# SMIM15 – Small integral membrane protein 15 in Homo sapiens

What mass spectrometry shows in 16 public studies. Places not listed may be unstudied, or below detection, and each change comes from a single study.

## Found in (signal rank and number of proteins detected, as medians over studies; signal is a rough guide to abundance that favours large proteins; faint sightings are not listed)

DAOY cells	#1200 of 7000 (1 study)
granulosa cells	#1500 of 4600 (1 study)
astrocytes (Homo sapiens with Human immunodeficiency virus 1 with Severe acute respiratory syndrome coronavirus 2)	#2500 of 5600 (1 study)
astrocytes (Homo sapiens with Severe acute respiratory syndrome coronavirus 2)	#2600 of 5600 (1 study)
liver	#2700 of 5900 (2 studies, 2600 to 2800)
astrocytes	#3000 of 5600 (1 study)
MDA-MB-231 cells	#4800 of 7700 (1 study)
PSN1 cells	#6000 of 8900 (1 study)

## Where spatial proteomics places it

endoplasmic reticulum	MRC-5 cells
nucleus (UniProt gives membrane)	HEK293 cells

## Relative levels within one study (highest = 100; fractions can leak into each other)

SK-N-AS cells 100, Jurkat cells 56, HEK293T cells 42, CAL-33 cells 11
fractions of MDA-MB-231 cells: motile vesicles 100, large extracellular vesicles 64, blebbisomes 41, small extracellular vesicles 2

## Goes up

primary human brain astrocytes cultured from healthy cortical tissue; SARS-CoV-2 infection vs mock: 1.4x (n=3)
cultured human cells (FamB set); Torin plus ATR inhibitor vs Torin alone: 1.9x (n=4)
human HMC3 microglial cells; narciclasine (24 h) vs DMSO: 1.6x (n=3)
human HMC3 microglial cells; Torin2 (24 h) vs DMSO: 2.3x (n=3)
proliferative early-passage human IMR90 lung fibroblasts; Inflachromene (5 days) vs untreated: 1.7x (n=3)
human RPE1 cells arrested in G1 with palbociclib; palbociclib 6 days vs 2 days: 1.3x (n=3)

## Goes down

human NCI-H1944 lung adenocarcinoma cells; IFN-γ (48 h) vs no IFN-γ, both with negative control siRNA: 1.5x (n=3)

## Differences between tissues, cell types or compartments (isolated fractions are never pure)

extracellular vesicles from human MDA-MB-231 breast cancer cells; MoVes vs small EVs: 57x higher (n=3)